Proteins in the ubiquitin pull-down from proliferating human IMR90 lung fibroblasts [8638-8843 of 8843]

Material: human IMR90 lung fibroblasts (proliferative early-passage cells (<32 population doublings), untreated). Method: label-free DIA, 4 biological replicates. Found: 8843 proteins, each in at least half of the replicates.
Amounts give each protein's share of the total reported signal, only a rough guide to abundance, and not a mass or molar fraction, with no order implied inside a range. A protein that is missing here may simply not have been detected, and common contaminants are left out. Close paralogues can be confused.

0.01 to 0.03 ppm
• ACVRL1 (receptor protein serine/threonine kinase)
• ADCK1 (AarF domain-containing protein kinase 1)
• ADGRA3 (Adhesion G protein-coupled receptor A3)
• ARHGEF5 (Rho guanine nucleotide exchange factor 5)
• ARMCX5 (Armadillo repeat-containing X-linked protein 5)
• ATP13A2 (Polyamine-transporting ATPase 13A2)
• BBS1 (BBSome complex member BBS1)
• BLTP3A (Bridge-like lipid transfer protein family member 3A)
• C1S (Complement C1s subcomponent)
• CBARP (Voltage-dependent calcium channel beta subunit-associated regulatory protein)
• CBFA2T2 (Protein CBFA2T2)
• CCDC174 (Coiled-coil domain-containing protein 174)
• CDKL5 (Cyclin-dependent kinase-like 5)
• CEP72 (Centrosomal protein of 72 kDa)
• CHST7 (Carbohydrate sulfotransferase 7)
• CNTLN (Centlein)
• CPED1 (Cadherin-like and PC-esterase domain-containing protein 1)
• CPM (Carboxypeptidase M)
• CSPP1 (Centrosome and spindle pole-associated protein 1)
• DENND5B (DENN domain-containing protein 5B)
• DNALI1 (Axonemal dynein light intermediate polypeptide 1)
• E2F7 (Transcription factor E2F7)
• ELN (Elastin)
• EPDR1 (Mammalian ependymin-related protein 1)
• ETNK2 (Ethanolamine kinase 2)
• FAM13A (Protein FAM13A)
• FAM171B (Protein FAM171B)
• FBXL7 (F-box/LRR-repeat protein 7)
• FBXO2 (F-box only protein 2)
• FBXO31 (F-box only protein 31)
• FKBPL (FK506-binding protein-like)
• FOXO3B (Forkhead box protein O3B)
• HMGXB3 (HMG domain-containing protein 3)
• KIF3C (Kinesin-like protein KIF3C)
• KLF4 (Krueppel-like factor 4)
• MECOM (Histone-lysine N-methyltransferase MECOM)
• METTL6 (tRNA N(3)-cytidine methyltransferase METTL6)
• MMP24OS (Protein MMP24OS)
• MNT (Max-binding protein MNT)
• MPLKIP (M-phase-specific PLK1-interacting protein)
• MRNIP (MRN complex-interacting protein)
• MT2A/MT1G/MT1X (Metallothionein-2)
• MVB12B (Multivesicular body subunit 12B)
• NSUN3 (tRNA (cytosine(34)-C(5))-methyltransferase, mitochondrial)
• NTSR1 (Neurotensin receptor type 1)
• OTUD3 (OTU domain-containing protein 3)
• PCNX1 (Pecanex-like protein 1)
• PDP2 ([Pyruvate dehydrogenase [acetyl-transferring]]-phosphatase 2, mitochondrial)
• PIK3IP1 (Phosphoinositide-3-kinase-interacting protein 1)
• PLEKHG4B (Pleckstrin homology domain-containing family G member 4B)
• PPP1R3C (Protein phosphatase 1 regulatory subunit 3C)
• RNF126 (E3 ubiquitin-protein ligase RNF126)
• SIAH1 (E3 ubiquitin-protein ligase SIAH1)
• SIX1 (Homeobox protein SIX1)
• SIX5 (Homeobox protein SIX5)
• SLC16A4 (Monocarboxylate transporter 5)
• SLC25A21 (Mitochondrial 2-oxodicarboxylate carrier)
• SLC38A6 (Solute carrier family 38 member 6)
• SLC4A8 (Electroneutral sodium bicarbonate exchanger 1)
• SLX1A (Structure-specific endonuclease subunit SLX1)
• SLX4 (Structure-specific endonuclease subunit SLX4)
• SLX4IP (Protein SLX4IP)
• SMAD1 (Mothers against decapentaplegic homolog 1)
• SMIM29 (Small integral membrane protein 29)
• SMYD4 (Protein-lysine N-methyltransferase SMYD4)
• SNAPC2 (snRNA-activating protein complex subunit 2)
• SORL1 (Sortilin-related receptor)
• SULF1 (Extracellular sulfatase Sulf-1)
• TAF1A (TATA box-binding protein-associated factor RNA polymerase I subunit A)
• TAPBPL (Tapasin-related protein)
• TATDN2 (3'-5' RNA nuclease TATDN2)
• TBC1D12 (TBC1 domain family member 12)
• TCF19 (TCF19)
• THEMIS2 (Protein THEMIS2)
• TMCO6 (Transmembrane and coiled-coil domain-containing protein 6)
• TMEM242 (Transmembrane protein 242)
• TNFRSF19 (Tumor necrosis factor receptor superfamily member 19)
• TRABD2A (Metalloprotease TIKI1)
• TRAF4 (TNF receptor-associated factor 4)
• TRAK2 (Trafficking kinesin-binding protein 2)
• TRIM8 (E3 ubiquitin-protein ligase TRIM8)
• TROAP (Tastin)
• TUB (Tubby protein homolog)
• UBXN2B (UBX domain-containing protein 2B)
• UNKL (Unk like zinc finger)
• WHAMM (WASP homolog-associated protein with actin, membranes and microtubules)
• WTIP (Wilms tumor protein 1-interacting protein)
• ZBTB24 (Zinc finger and BTB domain-containing protein 24)
• ZBTB3 (Zinc finger and BTB domain-containing protein 3)
• ZBTB7A (Zinc finger and BTB domain-containing protein 7A)
• ZC3H12A (Endoribonuclease ZC3H12A)
• ZNF184 (Zinc finger protein 184)
• ZNF275 (Zinc finger protein 275)
• ZNF410 (Zinc finger protein 410)
• ZNF561 (Zinc finger protein 561)
• ZNF608 (Zinc finger protein 608)
• ZNF746 (Zinc finger protein 746)
• ZNF8 (Zinc finger protein 8)
• ZRANB1 (Ubiquitin thioesterase ZRANB1)

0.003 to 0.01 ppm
• AASDH (Beta-alanine-activating enzyme)
• AEBP1 (Adipocyte enhancer-binding protein 1)
• AHRR (Aryl hydrocarbon receptor repressor)
• AMOT (Angiomotin)
• ANKRD13C (Ankyrin repeat domain-containing protein 13C)
• ATXN7L3 (Ataxin-7-like protein 3)
• AUTS2 (Autism susceptibility gene 2 protein)
• C11orf24 (Uncharacterized protein C11orf24)
• CEP112 (Centrosomal protein of 112 kDa)
• CHCHD5 (Coiled-coil-helix-coiled-coil-helix domain-containing protein 5)
• COL15A1 (Collagen alpha-1(XV) chain)
• CPT1C (Palmitoyl thioesterase CPT1C)
• DCAF12 (DDB1- and CUL4-associated factor 12)
• DDR1 (Epithelial discoidin domain-containing receptor 1)
• DYNLT2B (Dynein light chain Tctex-type protein 2B)
• ERICH5 (Glutamate-rich protein 5)
• ETAA1 (Ewing's tumor-associated antigen 1)
• EVC (EvC complex member EVC)
• EVC2 (Limbin)
• FAIM (Fas apoptotic inhibitory molecule 1)
• FAM117B (Protein FAM117B)
• FBLN2 (Fibulin-2)
• FBXW4 (F-box/WD repeat-containing protein 4)
• GAB2 (GRB2-associated-binding protein 2)
• HMGN5 (High mobility group nucleosome-binding domain-containing protein 5)
• HSPBAP1 (HSPB1-associated protein 1)
• IPPK (Inositol-pentakisphosphate 2-kinase)
• ITPKB (Inositol-trisphosphate 3-kinase B)
• JMJD7 (Bifunctional peptidase and (3S)-lysyl hydroxylase JMJD7)
• KAT6B (Histone acetyltransferase KAT6B)
• KIRREL3 (Kin of IRRE-like protein 3)
• KIZ (Centrosomal protein kizuna)
• KRCC1 (Lysine-rich coiled-coil protein 1)
• LOC122526780 (Uncharacterized protein)
• LRP5 (Low-density lipoprotein receptor-related protein 5)
• MYRF (Myelin regulatory factor)
• NHS (Actin remodeling regulator NHS)
• NKX3-1 (Homeobox protein Nkx-3.1)
• PARP3 (Protein mono-ADP-ribosyltransferase PARP3)
• PECR (Peroxisomal trans-2-enoyl-CoA reductase)
• PET117 (Protein PET117 homolog, mitochondrial)
• PHF11 (PHD finger protein 11)
• PHLDB3 (Pleckstrin homology-like domain family B member 3)
• PHLPP1 (PH domain leucine-rich repeat-containing protein phosphatase 1)
• PKN3 (Serine/threonine-protein kinase N3)
• PLCE1 (Phosphoinositide phospholipase C)
• PPM1H (Protein phosphatase 1H)
• PRKAA2 (5'-AMP-activated protein kinase catalytic subunit alpha-2)
• RNF150 (RING finger protein 150)
• RNF5 (E3 ubiquitin-protein ligase RNF5)
• RUBCN (Run domain Beclin-1-interacting and cysteine-rich domain-containing protein)
• RWDD2A (RWD domain-containing protein 2A)
• RYK (Tyrosine-protein kinase RYK)
• SECTM1 (Secreted and transmembrane protein 1)
• SETD5 (Histone-lysine N-methyltransferase SETD5)
• SETD9 (SET domain-containing protein 9)
• SHF (Src homology 2 domain containing F)
• SIRT7 (NAD-dependent protein deacetylase sirtuin-7)
• SLC14A1 (Urea transporter 1)
• SOX6 (Transcription factor SOX-6)
• SS18L1 (Calcium-responsive transactivator)
• TDRKH (Tudor and KH domain-containing protein)
• TEX261 (Protein TEX261)
• THSD4 (Thrombospondin type-1 domain-containing protein 4)
• TMEM177 (Transmembrane protein 177)
• TNFRSF11B (Tumor necrosis factor receptor superfamily member 11B)
• TULP4 (Tubby-related protein 4)
• UBN2 (Ubinuclein-2)
• WDR5B (WD repeat-containing protein 5B)
• ZCCHC2 (Zinc finger CCHC domain-containing protein 2)
• ZFHX3 (Zinc finger homeobox protein 3)
• ZFPM1 (Zinc finger protein ZFPM1)
• ZFPM2 (Zinc finger protein ZFPM2)
• ZKSCAN4 (Zinc finger protein with KRAB and SCAN domains 4)
• ZNF496 (Zinc finger protein 496)
• ZNF521 (Zinc finger protein 521)
• ZNF724 (Zinc finger protein 724)
• ZNF765 (Zinc finger protein 765)
• ZXDC (Zinc finger protein ZXDC)

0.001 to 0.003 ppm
• A0A494C100 (Cardiolipin synthase (CMP-forming))
• BDP1 (Transcription factor TFIIIB component B'' homolog)
• BTG3 (Protein BTG3)
• CCDC138 (Coiled-coil domain-containing protein 138)
• CEP85L (Centrosomal protein of 85 kDa-like)
• DNAJC18 (DnaJ homolog subfamily C member 18)
• ELF4 (ETS-related transcription factor Elf-4)
• ERCC8 (DNA excision repair protein ERCC-8)
• GLIS3 (Zinc finger protein GLIS3)
• HIPK2 (Homeodomain-interacting protein kinase 2)
• IQSEC2 (IQ motif and SEC7 domain-containing protein 2)
• KDM4C (Lysine-specific demethylase 4C)
• KMT2E (Inactive histone-lysine N-methyltransferase 2E)
• MAP9 (Microtubule-associated protein 9)
• MINDY1 (Ubiquitin carboxyl-terminal hydrolase MINDY-1)
• MINDY4 (Probable ubiquitin carboxyl-terminal hydrolase MINDY-4)
• MYNN (Myoneurin)
• NHSL2 (NHS-like protein 2)
• PLPPR2 (Phospholipid phosphatase-related protein type 2)
• PYGO1 (Pygopus homolog 1)
• RNF139 (E3 ubiquitin-protein ligase RNF139)
• SLC25A36 (Solute carrier family 25 member 36)
• TBCCD1 (TBCC domain-containing protein 1)
• TET2 (Methylcytosine dioxygenase TET2)
• TRMT44 (Probable tRNA (uracil-O(2)-)-methyltransferase)
• WDR53 (WD repeat-containing protein 53)
• ZBTB8A (Zinc finger and BTB domain-containing protein 8A)
• ZNF649 (Zinc finger protein 649)